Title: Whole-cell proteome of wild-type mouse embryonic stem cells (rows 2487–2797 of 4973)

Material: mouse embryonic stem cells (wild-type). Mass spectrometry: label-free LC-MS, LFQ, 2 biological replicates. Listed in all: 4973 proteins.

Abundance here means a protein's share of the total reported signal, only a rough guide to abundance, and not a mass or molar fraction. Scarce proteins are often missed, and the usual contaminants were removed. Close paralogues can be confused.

Symbol	Protein	Amount (ppm)
Ttn	Titin	29
Creld2	Protein disulfide isomerase Creld2	29
Ccdc43	Coiled-coil domain-containing protein 43	29
Gnas	Guanine nucleotide-binding protein G(s) subunit alpha isoforms short	29
Mrpl30	Large ribosomal subunit protein uL30m	29
Arih2	E3 ubiquitin-protein ligase ARIH2	29
Pnpo	Pyridoxine-5'-phosphate oxidase	29
Aaas	Aladin	29
Spc25	Kinetochore protein Spc25	29
Fnta	Protein farnesyltransferase/geranylgeranyltransferase type-1 subunit alpha	29
Hbs1l	HBS1-like protein	29
Sacm1l	Phosphatidylinositol-3-phosphatase SAC1	29
Arfgap2	ADP-ribosylation factor GTPase-activating protein 2	29
Mrps25	Small ribosomal subunit protein mS25	29
Riok1	Serine/threonine-protein kinase RIO1	29
Smn1	Survival motor neuron protein	29
Fto	Alpha-ketoglutarate-dependent dioxygenase FTO	29
Gabarapl2	Gamma-aminobutyric acid receptor-associated protein-like 2	29
Pycard	Apoptosis-associated speck-like protein containing a CARD	28
Tmtc3	Protein O-mannosyl-transferase TMTC3	28
Mphosph6	M-phase phosphoprotein 6	28
Ireb2	Iron-responsive element-binding protein 2	28
Pih1d1	PIH1 domain-containing protein 1	28
Stk38	Serine/threonine-protein kinase 38	28
Myo1b	Unconventional myosin-Ib	28
Sars2	Serine--tRNA ligase, mitochondrial	28
Lsm14b	Protein LSM14 homolog B	28
Naa16	N-alpha-acetyltransferase 16, NatA auxiliary subunit	28
Hccs	Holocytochrome c-type synthase	28
Tars2	Threonine--tRNA ligase, mitochondrial	28
Rer1	Protein RER1	28
Fam76b	Protein FAM76B	28
Nubp1	Cytosolic Fe-S cluster assembly factor NUBP1	28
Fnbp4	Formin-binding protein 4	28
Znf830	Zinc finger protein 830	28
Pole3	DNA polymerase epsilon subunit 3	28
Capn2	Calpain-2 catalytic subunit	28
Paip1	Polyadenylate-binding protein-interacting protein 1	28
Tmx1	Thioredoxin-related transmembrane protein 1	28
Rnaseh2c	Ribonuclease H2 subunit C	28
Ptk2	Focal adhesion kinase 1	28
Phf23	PHD finger protein 23	28
Ecpas	Proteasome adapter and scaffold protein ECM29	28
Cenpv	Centromere protein V	28
Pip4k2b	Phosphatidylinositol 5-phosphate 4-kinase type-2 beta	27
Cnot2	CCR4-NOT transcription complex subunit 2	27
Cisd2	CDGSH iron-sulfur domain-containing protein 2	27
Arl6ip5	PRA1 family protein 3	27
Rbm5	RNA-binding protein 5	27
Ostf1	Osteoclast-stimulating factor 1	27
Rab4a	Ras-related protein Rab-4A	27
Ankrd28	Serine/threonine-protein phosphatase 6 regulatory ankyrin repeat subunit A	27
Emc2	ER membrane protein complex subunit 2	27
Mme	Neprilysin	27
Prim1	DNA primase small subunit	27
Polr2j	DNA-directed RNA polymerase II subunit RPB11	27
Thada	tRNA (32-2'-O)-methyltransferase regulator THADA	27
Sap130	Histone deacetylase complex subunit SAP130	27
Skic2	Superkiller complex protein 2	27
Pkn2	Serine/threonine-protein kinase N2	27
Elavl2/Elavl4	ELAV-like protein 2	27
Gmfb	Glia maturation factor beta	27
Chaf1a	Chromatin assembly factor 1 subunit A	27
Polr3b	DNA-directed RNA polymerase III subunit RPC2	27
Mrps15	Small ribosomal subunit protein uS15m	27
Pitpna	Phosphatidylinositol transfer protein alpha isoform	27
Pbrm1	Protein polybromo-1	27
Mrpl2	Large ribosomal subunit protein uL2m	27
Sec63	Translocation protein SEC63 homolog	27
Coil	Coilin	27
Nipbl	Nipped-B-like protein	27
Etnk1	Ethanolamine kinase 1	27
Rad51	DNA repair protein RAD51 homolog 1	27
Mtr	Methionine synthase	27
Tox4	TOX high mobility group box family member 4	27
Fdxr	NADPH:adrenodoxin oxidoreductase, mitochondrial	27
Sipa1l3	Signal-induced proliferation-associated 1-like protein 3	27
Mrpl47	Large ribosomal subunit protein uL29m	27
Zmat2	Zinc finger matrin-type protein 2	27
Vti1b	Vesicle transport through interaction with t-SNAREs homolog 1B	27
Virma	Protein virilizer homolog	27
Uqcrq	Cytochrome b-c1 complex subunit 8	27
Get4	Golgi to ER traffic protein 4 homolog	27
Rap1gds1	Rap1 GTPase-GDP dissociation stimulator 1	27
Kntc1	Kinetochore-associated protein 1	27
Pipox	Peroxisomal sarcosine oxidase	27
Cnot11	CCR4-NOT transcription complex subunit 11	27
Taf9/Taf9b	Transcription initiation factor TFIID subunit 9	27
Zfp600	Zinc finger protein 600	27
Rnaseh2b	Ribonuclease H2 subunit B	27
Trappc3	Trafficking protein particle complex subunit 3	26
Naa20	N-alpha-acetyltransferase 20	26
Wbp2	WW domain-binding protein 2	26
Arhgef18	Rho guanine nucleotide exchange factor 18	26
Pdcd10	Programmed cell death protein 10	26
Nek9	Serine/threonine-protein kinase Nek9	26
Ncln	BOS complex subunit NCLN	26
Lpcat3	Lysophospholipid acyltransferase 5	26
Chmp3	Charged multivesicular body protein 3	26
Mecr	Enoyl-[acyl-carrier-protein] reductase, mitochondrial	26
Thoc7	THO complex subunit 7 homolog	26
Znf326	DBIRD complex subunit ZNF326	26
Ankhd1	Ankyrin repeat and KH domain containing 1	26
Reps1	RalBP1-associated Eps domain-containing protein 1	26
Rprd2	Regulation of nuclear pre-mRNA domain-containing protein 2	26
Plod3	Multifunctional procollagen lysine hydroxylase and glycosyltransferase LH3	26
Fcf1	rRNA-processing protein FCF1 homolog	26
Pcca	Propionyl-CoA carboxylase alpha chain, mitochondrial	26
Mapk14	Mitogen-activated protein kinase 14	26
Irf2bp1	Interferon regulatory factor 2-binding protein 1	26
Abcb7	Iron-sulfur clusters transporter ABCB7, mitochondrial	26
Kdm5c	Lysine-specific demethylase 5C	26
Wiz	Protein Wiz	26
Mprip	Myosin phosphatase Rho-interacting protein	26
Cdc123	Translation initiation factor eIF2 assembly protein	26
Myadm	Myeloid-associated differentiation marker	26
Trmt6	tRNA (adenine(58)-N(1))-methyltransferase non-catalytic subunit TRM6	26
Hgh1	Protein HGH1 homolog	26
Prpf38b	Pre-mRNA-splicing factor 38B	26
Ciao1	Probable cytosolic iron-sulfur protein assembly protein CIAO1	26
Rnf126	E3 ubiquitin-protein ligase RNF126	26
Mrrf	Ribosome-recycling factor, mitochondrial	26
Ccdc12	Coiled-coil domain-containing protein 12	26
Emc1	ER membrane protein complex subunit 1	26
Gsk3b	Glycogen synthase kinase-3 beta	26
Ppie	Peptidyl-prolyl cis-trans isomerase E	26
Cyb5r1	NADH-cytochrome b5 reductase 1	26
Dhx33	ATP-dependent RNA helicase DHX33	26
Pole	DNA polymerase epsilon catalytic subunit A	26
Gle1	mRNA export factor GLE1	25
Rdh11	Retinol dehydrogenase 11	25
Apeh	Acylamino-acid-releasing enzyme	25
Srp9	Signal recognition particle 9 kDa protein	25
Mycbp	c-Myc-binding protein	25
Acad8	Isobutyryl-CoA dehydrogenase, mitochondrial	25
Aen	Apoptosis-enhancing nuclease	25
Trim27	Zinc finger protein RFP	25
Mob4	MOB-like protein phocein	25
Polr1f	DNA-directed RNA polymerase I subunit RPA43	25
Ptpn11	Tyrosine-protein phosphatase non-receptor type 11	25
Rars2	Probable arginine--tRNA ligase, mitochondrial	25
Rbfox2	RNA binding protein fox-1 homolog 2	25
Ugp2	UTP--glucose-1-phosphate uridylyltransferase	25
Tmco1	Calcium load-activated calcium channel	25
Ung	Uracil-DNA glycosylase	25
Actn3	Alpha-actinin-3	25
Fbxo30	F-box only protein 30	25
Cdc40	Pre-mRNA-processing factor 17	25
Larp4b	La-related protein 4B	25
Cops7b	COP9 signalosome complex subunit 7b	25
Scyl2	SCY1-like protein 2	25
IntS13	Integrator complex subunit 13	25
Pfkm	ATP-dependent 6-phosphofructokinase, muscle type	25
Lamtor1	Ragulator complex protein LAMTOR1	25
Rab5a	Ras-related protein Rab-5A	25
Kpna1	Importin subunit alpha-5	25
Rabif	Guanine nucleotide exchange factor MSS4	25
Mrps10	Small ribosomal subunit protein uS10m	25
Acadsb	Short/branched chain specific acyl-CoA dehydrogenase, mitochondrial	25
Pdk1	[Pyruvate dehydrogenase (acetyl-transferring)] kinase isozyme 1, mitochondrial	25
Efhd2	EF-hand domain-containing protein D2	25
P4ha1	Prolyl 4-hydroxylase subunit alpha-1	25
Myo1e	Unconventional myosin-Ie	25
Rab3gap2	Rab3 GTPase-activating protein non-catalytic subunit	25
Eipr1	EARP and GARP complex-interacting protein 1	25
Cpsf7	Cleavage and polyadenylation specificity factor subunit 7	25
Pik3c3	Phosphatidylinositol 3-kinase catalytic subunit type 3	25
Acbd3	Golgi resident protein GCP60	25
Ncstn	Nicastrin	25
Usp8	Ubiquitin carboxyl-terminal hydrolase 8	25
Rnf17	RING finger protein 17	25
Lancl1	Glutathione S-transferase LANCL1	25
Gja1	Gap junction alpha-1 protein	25
Ankfy1	Rabankyrin-5	25
Rfx1	MHC class II regulatory factor RFX1	25
Pde4d	3',5'-cyclic-AMP phosphodiesterase 4D	25
Mrpl21	Large ribosomal subunit protein bL21m	25
Mccc2	Methylcrotonoyl-CoA carboxylase beta chain, mitochondrial	24
Ttc5	Tetratricopeptide repeat protein 5	24
Dhcr7	7-dehydrocholesterol reductase	24
Gcsh	Glycine cleavage system H protein, mitochondrial	24
Cnot3	CCR4-NOT transcription complex subunit 3	24
Haus5	HAUS augmin-like complex subunit 5	24
Niban1	Protein Niban 1	24
Nuf2	Kinetochore protein Nuf2	24
Iqgap3	IQ motif containing GTPase activating protein 3	24
Plcg1	1-phosphatidylinositol 4,5-bisphosphate phosphodiesterase gamma-1	24
Nptn	Neuroplastin	24
Taf10	Transcription initiation factor TFIID subunit 10	24
Psmg4	Proteasome assembly chaperone 4	24
Gmppa	Mannose-1-phosphate guanylyltransferase regulatory subunit alpha	24
Mrfap1	MORF4 family-associated protein 1	24
Selenoh	Selenoprotein H	24
Pls3	Plastin-3	24
Slk	STE20-like serine/threonine-protein kinase	24
Arfgef2	Brefeldin A-inhibited guanine nucleotide-exchange protein 2	24
Ptp4a2/Ptp4a1	Protein tyrosine phosphatase type IVA 2	24
Mrpl16	Large ribosomal subunit protein uL16m	24
Zmym1	Zinc finger, MYM domain containing 1	24
Tmem165	Putative divalent cation/proton antiporter TMEM165	24
Llgl2	LLGL scribble cell polarity complex component 2	24
Grcc10	Protein C10	24
Iscu	Iron-sulfur cluster assembly enzyme ISCU	24
Elp4	Elongator complex protein 4	24
Cds2	Phosphatidate cytidylyltransferase 2	24
Erf	ETS domain-containing transcription factor ERF	24
Hs1bp3	HCLS1-binding protein 3	24
Tmem11	Transmembrane protein 11, mitochondrial	24
Hsd17b11	Estradiol 17-beta-dehydrogenase 11	24
Pde12	2',5'-phosphodiesterase 12	24
Mavs	Mitochondrial antiviral-signaling protein	24
Dmap1	DNA methyltransferase 1-associated protein 1	23
Ctsa	Lysosomal protective protein	23
Kank2	KN motif and ankyrin repeat domain-containing protein 2	23
Gpc4	Glypican-4	23
Strn3	Striatin-3	23
Paxbp1	PAX3- and PAX7-binding protein 1	23
Myo18a	Unconventional myosin-XVIIIa	23
Ada	Adenosine deaminase	23
Ncam1	Neural cell adhesion molecule 1	23
Pcyt1b	Choline-phosphate cytidylyltransferase B	23
Chtf18	Chromosome transmission fidelity protein 18 homolog	23
Bdh1	D-beta-hydroxybutyrate dehydrogenase, mitochondrial	23
Mrpl38	Large ribosomal subunit protein mL38	23
Rbm22	Pre-mRNA-splicing factor RBM22	23
Cryzl1	Quinone oxidoreductase-like protein 1	23
Mia2	Melanoma inhibitory activity protein 2	23
Nepro	Nucleolus and neural progenitor protein	23
Tsg101	Tumor susceptibility gene 101 protein	23
Rfk	Riboflavin kinase	23
Pccb	Propionyl-CoA carboxylase beta chain, mitochondrial	23
Tanc1	Protein TANC1	23
Mtcl1	Microtubule cross-linking factor 1	23
Plxnb2	Plexin-B2	23
Galk2	N-acetylgalactosamine kinase	23
Gtf3c3	General transcription factor IIIC, polypeptide 3	23
Ppme1	Protein phosphatase methylesterase 1	23
Ilk	Scaffold protein ILK	23
Thyn1	Thymocyte nuclear protein 1	23
Mrpl39	Large ribosomal subunit protein mL39	23
Abcd3	ATP-binding cassette sub-family D member 3	23
Fbxl19	F-box/LRR-repeat protein 19	23
Slc7a3	Cationic amino acid transporter 3	23
Gins1	DNA replication complex GINS protein PSF1	23
Usp24	Ubiquitin carboxyl-terminal hydrolase 24	23
Fbxo15	F-box only protein 15	23
Preb	Guanine nucleotide-exchange factor SEC12	23
Golm1	Golgi membrane protein 1	23
Anapc4	Anaphase-promoting complex subunit 4	23
Eif4e2	Eukaryotic translation initiation factor 4E type 2	23
Ncdn	Neurochondrin	23
Akr7a2	Aflatoxin B1 aldehyde reductase member 2	23
Flii	Protein flightless-1 homolog	23
Atp2b1	Plasma membrane calcium-transporting ATPase 1	23
Qser1	Glutamine and serine-rich protein 1	23
Map2k2	Dual specificity mitogen-activated protein kinase kinase 2	23
Haus3	HAUS augmin-like complex subunit 3	23
Zfp292	Zinc finger protein 292	23
Tacc2	Transforming, acidic coiled-coil containing protein 2	23
Rhot1	Mitochondrial Rho GTPase 1	23
Sptlc1	Serine palmitoyltransferase 1	23
Pcmt1	Protein-L-isoaspartate(D-aspartate) O-methyltransferase	23
Fancd2	Fanconi anemia group D2 protein homolog	23
Slc39a7	Zinc transporter SLC39A7	23
Nusap1	Nucleolar and spindle-associated protein 1	23
Ift56	Intraflagellar transport protein 56	23
Acot13	Acyl-coenzyme A thioesterase 13	23
Arhgap17	Rho GTPase-activating protein 17	22
Epcam	Epithelial cell adhesion molecule	22
Wasf2	Actin-binding protein WASF2	22
Cdc27	Cell division cycle protein 27 homolog	22
Tcf20	Transcription factor 20	22
Fnbp1l	Formin-binding protein 1-like	22
Cog1	Conserved oligomeric Golgi complex subunit 1	22
Rbis	Ribosomal biogenesis factor	22
Pir	Pirin	22
Atp5pf	ATP synthase peripheral stalk subunit F6, mitochondrial	22
Ccs	Copper chaperone for superoxide dismutase	22
Ak1	Adenylate kinase isoenzyme 1	22
Fkbp2	Peptidyl-prolyl cis-trans isomerase FKBP2	22
Stag2	Cohesin subunit SA-2	22
Irf2bp2	Interferon regulatory factor 2-binding protein 2	22
Eri1	3'-5' exoribonuclease 1	22
Wdr89	WD repeat-containing protein 89	22
Gins2	DNA replication complex GINS protein PSF2	22
Med29	Mediator of RNA polymerase II transcription subunit 29	22
Alg13	UDP-N-acetylglucosamine transferase subunit ALG13	22
Pus10	tRNA pseudouridine synthase Pus10	22
Nes	Nestin	22
Nkrf	NF-kappa-B-repressing factor	22
Actr1b	Beta-centractin	22
Phaf1	Phagosome assembly factor 1	22
Gtf3c5	General transcription factor 3C polypeptide 5	22
Mrpl9	Large ribosomal subunit protein bL9m	22
Rabggtb	Geranylgeranyl transferase type-2 subunit beta	22
Tomm5	Mitochondrial import receptor subunit TOM5 homolog	22
Rnf214	RING finger protein 214	22
Nme4	Nucleoside diphosphate kinase, mitochondrial	22
Hikeshi	Protein Hikeshi	22
Ncor1	Nuclear receptor corepressor 1	22
Cpsf4	Cleavage and polyadenylation specificity factor subunit 4	22
Phip	PH-interacting protein	22
Ppil4	Peptidyl-prolyl cis-trans isomerase-like 4	22
Hpcal1	Hippocalcin-like protein 1	22
Vps26b	Vacuolar protein sorting-associated protein 26B	22
Rtf2	Replication termination factor 2	22
Cul7	Cullin-7	22
Ado	2-aminoethanethiol dioxygenase	22
Med20	Mediator of RNA polymerase II transcription subunit 20	22
Vwa5a	von Willebrand factor A domain-containing protein 5A	22
Odf2	Outer dense fiber protein 2	21